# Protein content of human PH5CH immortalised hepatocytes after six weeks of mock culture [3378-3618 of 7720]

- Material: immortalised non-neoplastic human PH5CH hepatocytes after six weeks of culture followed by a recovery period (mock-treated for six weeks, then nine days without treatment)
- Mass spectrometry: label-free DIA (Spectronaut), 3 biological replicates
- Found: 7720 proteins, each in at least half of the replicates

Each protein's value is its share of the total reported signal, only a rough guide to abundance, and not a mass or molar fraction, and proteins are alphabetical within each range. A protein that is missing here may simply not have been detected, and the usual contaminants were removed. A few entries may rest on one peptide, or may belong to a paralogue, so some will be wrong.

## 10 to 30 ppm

| Gene | Protein id | Protein |
| --- | --- | --- |
| ABHD11 | Q8NFV4 | sn-1-specific diacylglycerol lipase ABHD11 |
| ABHD14B | Q96IU4 | Putative protein-lysine deacylase ABHD14B |
| ABI1 | Q8IZP0 | Abl interactor 1 |
| ACP2 | P11117 | Lysosomal acid phosphatase |
| AGO2 | Q9UKV8 | Protein argonaute-2 |
| AGPAT1 | Q99943 | 1-acyl-sn-glycerol-3-phosphate acyltransferase alpha |
| AK3 | Q9UIJ7 | GTP:AMP phosphotransferase AK3, mitochondrial |
| ALDH4A1 | P30038 | Delta-1-pyrroline-5-carboxylate dehydrogenase, mitochondrial |
| ALKBH4 | Q9NXW9 | Alpha-ketoglutarate-dependent dioxygenase alkB homolog 4 |
| ANKMY2 | Q8IV38 | Ankyrin repeat and MYND domain-containing protein 2 |
| ANKRD17 | O75179 | Ankyrin repeat domain-containing protein 17 |
| AP3B2 | Q13367 | AP-3 complex subunit beta-2 |
| ARG2 | P78540 | Arginase-2, mitochondrial |
| ARHGEF2 | Q92974 | Rho guanine nucleotide exchange factor 2 |
| ARMC8 | Q8IUR7 | Armadillo repeat-containing protein 8 |
| ARV1 | Q9H2C2 | Protein ARV1 |
| ASCC3 | Q8N3C0 | Activating signal cointegrator 1 complex subunit 3 |
| ATAD3B | Q5T9A4 | ATPase family AAA domain-containing protein 3B |
| ATXN2 | Q99700 | Ataxin-2 |
| AURKB | Q96GD4 | Aurora kinase B |
| BCAT2 | O15382 | Branched-chain-amino-acid aminotransferase, mitochondrial |
| BCL2L13 | Q9BXK5 | Bcl-2-like protein 13 |
| BIN3 | Q9NQY0 | Bridging integrator 3 |
| BUD31 | P41223 | Protein BUD31 homolog |
| C8orf34 | Q49A92 | Uncharacterized protein C8orf34 |
| CARS2 | Q9HA77 | Probable cysteine--tRNA ligase, mitochondrial |
| CBL | P22681 | E3 ubiquitin-protein ligase CBL |
| CCDC137 | Q6PK04 | Coiled-coil domain-containing protein 137 |
| CCDC51 | Q96ER9 | Mitochondrial potassium channel |
| CDK6 | Q00534 | Cyclin-dependent kinase 6 |
| CENPF | P49454 | Centromere protein F |
| CEP55 | Q53EZ4 | Centrosomal protein of 55 kDa |
| CHP1 | Q99653 | Calcineurin B homologous protein 1 |
| CLP1 | Q92989 | Polyribonucleotide 5'-hydroxyl-kinase Clp1 |
| COA6 | Q5JTJ3 | Cytochrome c oxidase assembly factor 6 homolog |
| COG1 | Q8WTW3 | Conserved oligomeric Golgi complex subunit 1 |
| COG5 | Q9UP83 | Conserved oligomeric Golgi complex subunit 5 |
| COG6 | Q9Y2V7 | Conserved oligomeric Golgi complex subunit 6 |
| COMMD5 | Q9GZQ3 | COMM domain-containing protein 5 |
| CSTF2T | Q9H0L4 | Cleavage stimulation factor subunit 2 tau variant |
| CTSC | P53634 | Dipeptidyl peptidase 1 |
| DBT | P11182 | Lipoamide acyltransferase component of branched-chain alpha-keto acid dehydrogenase complex, mitochondrial |
| DCTN5 | Q9BTE1 | Dynactin subunit 5 |
| DHRS7B | Q6IAN0 | Dehydrogenase/reductase SDR family member 7B |
| DNAJB6 | O75190 | DnaJ homolog subfamily B member 6 |
| DNAJC6 | O75061 | Auxilin |
| DNTTIP1 | Q9H147 | Deoxynucleotidyltransferase terminal-interacting protein 1 |
| DOCK5 | Q9H7D0 | Dedicator of cytokinesis protein 5 |
| DST | Q03001 | Dystonin |
| ECT2 | Q9H8V3 | Protein ECT2 |
| EIF2B1 | Q14232 | Translation initiation factor eIF2B subunit alpha |
| EIF2B2 | P49770 | Translation initiation factor eIF2B subunit beta |
| ELAVL2 | Q12926 | ELAV-like protein 2 |
| ELOA | Q14241 | Elongin-A |
| EP400 | Q96L91 | E1A-binding protein p400 |
| EPB41L3 | Q9Y2J2 | Band 4.1-like protein 3 |
| EXOC5 | O00471 | Exocyst complex component 5 |
| EXT1 | Q16394 | Exostosin-1 |
| FAM222B | Q8WU58 | Protein FAM222B |
| FAM32A | Q9Y421 | Protein FAM32A |
| FANCI | Q9NVI1 | Fanconi anemia group I protein |
| FLOT1 | O75955 | Flotillin-1 |
| FLOT2 | Q14254 | Flotillin-2 |
| FMR1 | Q06787 | Fragile X messenger ribonucleoprotein 1 |
| FN3KRP | Q9HA64 | Ketosamine-3-kinase |
| FOSL1 | P15407 | Fos-related antigen 1 |
| FSTL1 | Q12841 | Follistatin-related protein 1 |
| GADD45GIP1 | Q8TAE8 | Large ribosomal subunit protein mL64 |
| GBE1 | Q04446 | 1,4-alpha-glucan-branching enzyme |
| GBP2 | P32456 | Guanylate-binding protein 2 |
| GCLC | P48506 | Glutamate--cysteine ligase catalytic subunit |
| GGA2 | Q9UJY4 | ADP-ribosylation factor-binding protein GGA2 |
| GLYR1 | Q49A26 | Cytokine-like nuclear factor N-PAC |
| GMEB2 | Q9UKD1 | Glucocorticoid modulatory element-binding protein 2 |
| GOLGA3 | Q08378 | Golgin subfamily A member 3 |
| GOLGB1 | Q14789 | Golgin subfamily B member 1 |
| GOLIM4 | O00461 | Golgi integral membrane protein 4 |
| GPAA1 | O43292 | GPI-anchor transamidase component GPAA1 |
| GPS2 | Q13227 | G protein pathway suppressor 2 |
| HEBP2 | Q9Y5Z4 | Heme-binding protein 2 |
| HIF1AN | Q9NWT6 | Hypoxia-inducible factor 1-alpha inhibitor |
| HS1BP3 | Q53T59 | HCLS1-binding protein 3 |
| HYPK | Q9NX55 | Huntingtin-interacting protein K |
| IKBKG | Q9Y6K9 | NF-kappa-B essential modulator |
| INA | Q16352 | Alpha-internexin |
| INO80E | Q8NBZ0 | INO80 complex subunit E |
| INTS13 | Q9NVM9 | Integrator complex subunit 13 |
| ITPK1 | Q13572 | Inositol-tetrakisphosphate 1-kinase |
| JMJD6 | Q6NYC1 | Bifunctional arginine demethylase and lysyl-hydroxylase JMJD6 |
| KDM5A | P29375 | Lysine-specific demethylase 5A |
| KIAA2013 | Q8IYS2 | Uncharacterized protein KIAA2013 |
| KIF13B | Q9NQT8 | Kinesin-like protein KIF13B |
| KIF23 | Q02241 | Kinesin-like protein KIF23 |
| KIN | O60870 | DNA/RNA-binding protein KIN17 |
| LDLR | P01130 | Low-density lipoprotein receptor |
| LPCAT1 | Q8NF37 | Lysophosphatidylcholine acyltransferase 1 |
| LRBA | P50851 | Lipopolysaccharide-responsive and beige-like anchor protein |
| LRG1 | P02750 | Leucine-rich alpha-2-glycoprotein |
| LYSMD2 | Q8IV50 | LysM and putative peptidoglycan-binding domain-containing protein 2 |
| MAIP1 | Q8WWC4 | m-AAA protease-interacting protein 1, mitochondrial |
| MALSU1 | Q96EH3 | Mitochondrial assembly of ribosomal large subunit protein 1 |
| MAN2A1 | Q16706 | Alpha-mannosidase 2 |
| MAP1B | P46821 | Microtubule-associated protein 1B |
| MARK1 | Q9P0L2 | Serine/threonine-protein kinase MARK1 |
| MBD3 | O95983 | Methyl-CpG-binding domain protein 3 |
| MCCC1 | Q96RQ3 | Methylcrotonoyl-CoA carboxylase subunit alpha, mitochondrial |
| MCOLN1 | Q9GZU1 | Mucolipin-1 |
| METTL3 | Q86U44 | N(6)-adenosine-methyltransferase catalytic subunit METTL3 |
| MFF | Q9GZY8 | Mitochondrial fission factor |
| MIPEP | Q99797 | Mitochondrial intermediate peptidase |
| MLKL | Q8NB16 | Mixed lineage kinase domain-like protein |
| MMAB | Q96EY8 | Corrinoid adenosyltransferase MMAB |
| MSTO1 | Q9BUK6 | Protein misato homolog 1 |
| MTCL1 | Q9Y4B5 | Microtubule cross-linking factor 1 |
| MTERF3 | Q96E29 | Transcription termination factor 3, mitochondrial |
| MTHFS | P49914 | 5-formyltetrahydrofolate cyclo-ligase |
| MTIF2 | P46199 | Translation initiation factor IF-2, mitochondrial |
| MTR | Q99707 | Methionine synthase |
| MYO1D | O94832 | Unconventional myosin-Id |
| NAA40 | Q86UY6 | N-alpha-acetyltransferase 40 |
| NAF1 | Q96HR8 | H/ACA ribonucleoprotein complex non-core subunit NAF1 |
| NCKAP1 | Q9Y2A7 | Nck-associated protein 1 |
| NDUFA11 | Q86Y39 | NADH dehydrogenase [ubiquinone] 1 alpha subcomplex subunit 11 |
| NDUFA13 | Q9P0J0 | NADH dehydrogenase [ubiquinone] 1 alpha subcomplex subunit 13 |
| NDUFA6 | P56556 | NADH dehydrogenase [ubiquinone] 1 alpha subcomplex subunit 6 |
| NDUFAF4 | Q9P032 | NADH dehydrogenase [ubiquinone] 1 alpha subcomplex assembly factor 4 |
| NDUFC2 | O95298 | NADH dehydrogenase [ubiquinone] 1 subunit C2 |
| NDUFS2 | O75306 | NADH dehydrogenase [ubiquinone] iron-sulfur protein 2, mitochondrial |
| NFKBIB | Q15653 | NF-kappa-B inhibitor beta |
| NHLRC2 | Q8NBF2 | NHL repeat-containing protein 2 |
| NKX2-8/NKX2-2 | O15522 | Homeobox protein Nkx-2.8 |
| NME7 | Q9Y5B8 | Nucleoside diphosphate kinase homolog 7 |
| NOC2L | Q9Y3T9 | Nucleolar complex protein 2 homolog |
| NOC4L | Q9BVI4 | Nucleolar complex protein 4 homolog |
| NSL1 | Q96IY1 | Kinetochore-associated protein NSL1 homolog |
| NSMCE2 | Q96MF7 | E3 SUMO-protein ligase NSE2 |
| NSUN5 | Q96P11 | 28S rRNA (cytosine-C(5))-methyltransferase |
| NSUN7 | Q8NE18 | Putative methyltransferase NSUN7 |
| NUDT12 | Q9BQG2 | NAD-capped RNA hydrolase NUDT12 |
| NUF2 | Q9BZD4 | Kinetochore protein Nuf2 |
| NUP62 | P37198 | Nuclear pore glycoprotein p62 |
| OCIAD2 | Q56VL3 | OCIA domain-containing protein 2 |
| PAAF1 | Q9BRP4 | Proteasomal ATPase-associated factor 1 |
| PAPSS2 | O95340 | Bifunctional 3'-phosphoadenosine 5'-phosphosulfate synthase 2 |
| PARN | O95453 | Poly(A)-specific ribonuclease PARN |
| PATL1 | Q86TB9 | Protein PAT1 homolog 1 |
| PCM1 | Q15154 | Pericentriolar material 1 protein |
| PDE6D | O43924 | Retinal rod rhodopsin-sensitive cGMP 3',5'-cyclic phosphodiesterase subunit delta |
| PDLIM2 | Q96JY6 | PDZ and LIM domain protein 2 |
| PDLIM4 | P50479 | PDZ and LIM domain protein 4 |
| PFN3 | P60673 | Profilin-3 |
| PIN4 | Q9Y237 | Peptidyl-prolyl cis-trans isomerase NIMA-interacting 4 |
| PLA2G15 | Q8NCC3 | Lysosomal phospholipase A and acyltransferase |
| PLEKHF2 | Q9H8W4 | Pleckstrin homology domain-containing family F member 2 |
| PLSCR3 | Q9NRY6 | Phospholipid scramblase 3 |
| PNMA2 | Q9UL42 | Paraneoplastic antigen Ma2 |
| POLA1 | P09884 | DNA polymerase alpha catalytic subunit |
| POMP | Q9Y244 | Proteasome maturation protein |
| PPIP5K2 | O43314 | Inositol hexakisphosphate and diphosphoinositol-pentakisphosphate kinase 2 |
| PPP4R3A | Q6IN85 | Serine/threonine-protein phosphatase 4 regulatory subunit 3A |
| PRCP | P42785 | Lysosomal Pro-X carboxypeptidase |
| PRRC1 | Q96M27 | Protein PRRC1 |
| PTPN2 | P17706 | Tyrosine-protein phosphatase non-receptor type 2 |
| PTRH2 | Q9Y3E5 | Peptidyl-tRNA hydrolase 2, mitochondrial |
| PUS1 | Q9Y606 | Pseudouridylate synthase 1 homolog |
| RAB12 | Q6IQ22 | Ras-related protein Rab-12 |
| RAB41 | Q5JT25 | Ras-related protein Rab-41 |
| RAB4A | P20338 | Ras-related protein Rab-4A |
| RABGAP1 | Q9Y3P9 | Rab GTPase-activating protein 1 |
| RABL6 | Q3YEC7 | Rab-like protein 6 |
| RAD51AP1 | Q96B01 | RAD51-associated protein 1 |
| RAD54B | Q9Y620 | DNA repair and recombination protein RAD54B |
| RBM19 | Q9Y4C8 | Probable RNA-binding protein 19 |
| RCE1 | Q9Y256 | CAAX prenyl protease 2 |
| REEP4 | Q9H6H4 | Receptor expression-enhancing protein 4 |
| RETREG3 | Q86VR2 | Reticulophagy regulator 3 |
| RFLNB | Q8N5W9 | Refilin-B |
| RHOT1 | Q8IXI2 | Mitochondrial Rho GTPase 1 |
| RHOT2 | Q8IXI1 | Mitochondrial Rho GTPase 2 |
| RIPK4 | P57078 | Receptor-interacting serine/threonine-protein kinase 4 |
| RIPOR1 | Q6ZS17 | Rho family-interacting cell polarization regulator 1 |
| RNF113A | O15541 | E3 ubiquitin-protein ligase RNF113A |
| RPF2 | Q9H7B2 | Ribosome production factor 2 homolog |
| RPS6KA4 | O75676 | Ribosomal protein S6 kinase alpha-4 |
| RPS6KB2 | Q9UBS0 | Ribosomal protein S6 kinase beta-2 |
| RRM2B | Q7LG56 | Ribonucleoside-diphosphate reductase subunit M2 B |
| RSBN1L | Q6PCB5 | Lysine-specific demethylase RSBN1L |
| SARS2 | Q9NP81 | Serine--tRNA ligase, mitochondrial |
| SCML2 | Q9UQR0 | Sex comb on midleg-like protein 2 |
| SCYL2 | Q6P3W7 | SCY1-like protein 2 |
| SH3KBP1 | Q96B97 | SH3 domain-containing kinase-binding protein 1 |
| SH3PXD2B | A1X283 | SH3 and PX domain-containing protein 2B |
| SMARCAD1 | Q9H4L7 | SWI/SNF-related matrix-associated actin-dependent regulator of chromatin subfamily A containing DEAD/H box 1 |
| SNUPN | O95149 | Snurportin-1 |
| SPC25 | Q9HBM1 | Kinetochore protein Spc25 |
| SQLE | Q14534 | Squalene monooxygenase |
| SRPK1 | Q96SB4 | SRSF protein kinase 1 |
| SRSF4 | Q08170 | Serine/arginine-rich splicing factor 4 |
| STAMBP | O95630 | STAM-binding protein |
| STIL | Q15468 | SCL-interrupting locus protein |
| STRIP1 | Q5VSL9 | Striatin-interacting protein 1 |
| STX17 | P56962 | Syntaxin-17 |
| STX4 | Q12846 | Syntaxin-4 |
| SURF2 | Q15527 | Surfeit locus protein 2 |
| SUZ12 | Q15022 | Polycomb protein SUZ12 |
| SYMPK | Q92797 | Symplekin |
| TBC1D23 | Q9NUY8 | TBC1 domain family member 23 |
| TGFB1I1 | O43294 | Transforming growth factor beta-1-induced transcript 1 protein |
| TGFB2 | P61812 | Transforming growth factor beta-2 proprotein |
| THUMPD1 | Q9NXG2 | THUMP domain-containing protein 1 |
| TMEM115 | Q12893 | Transmembrane protein 115 |
| TMEM160 | Q9NX00 | Transmembrane protein 160 |
| TMEM165 | Q9HC07 | Putative divalent cation/proton antiporter TMEM165 |
| TMX2 | Q9Y320 | Thioredoxin-related transmembrane protein 2 |
| TOLLIP | Q9H0E2 | Toll-interacting protein |
| TRUB1 | Q8WWH5 | Pseudouridylate synthase TRUB1 |
| TSPAN14 | Q8NG11 | Tetraspanin-14 |
| TSPYL1 | Q9H0U9 | Testis-specific Y-encoded-like protein 1 |
| TTN | Q8WZ42 | Titin |
| UACA | Q9BZF9 | Uveal autoantigen with coiled-coil domains and ankyrin repeats |
| UBQLN2 | Q9UHD9 | Ubiquilin-2 |
| UBTD1 | Q9HAC8 | Ubiquitin domain-containing protein 1 |
| UPF2 | Q9HAU5 | Regulator of nonsense transcripts 2 |
| UQCRQ | O14949 | Cytochrome b-c1 complex subunit 8 |
| URM1 | Q9BTM9 | Ubiquitin-related modifier 1 |
| UTP15 | Q8TED0 | U3 small nucleolar RNA-associated protein 15 homolog |
| UTP3 | Q9NQZ2 | Something about silencing protein 10 |
| VMA12 | Q8N511 | Vacuolar ATPase assembly protein VMA12 |
| VPS36 | Q86VN1 | Vacuolar protein-sorting-associated protein 36 |
| VPS45 | Q9NRW7 | Vacuolar protein sorting-associated protein 45 |
| VPS52 | Q8N1B4 | Vacuolar protein sorting-associated protein 52 homolog |
| VWA5B2 | Q8N398 | von Willebrand factor A domain-containing protein 5B2 |
| WASHC2A | Q641Q2 | WASH complex subunit 2A |
| WDR5 | P61964 | WD repeat-containing protein 5 |
| WDR6 | Q9NNW5 | tRNA (34-2'-O)-methyltransferase regulator WDR6 |
| XIAP | P98170 | E3 ubiquitin-protein ligase XIAP |
| XRCC4 | Q13426 | DNA repair protein XRCC4 |
| YIPF5 | Q969M3 | Protein YIPF5 |
| YTHDC2 | Q9H6S0 | 3'-5' RNA helicase YTHDC2 |
| ZFP91 | Q96JP5 | E3 ubiquitin-protein ligase ZFP91 |
| ZNF451 | Q9Y4E5 | E3 SUMO-protein ligase ZNF451 |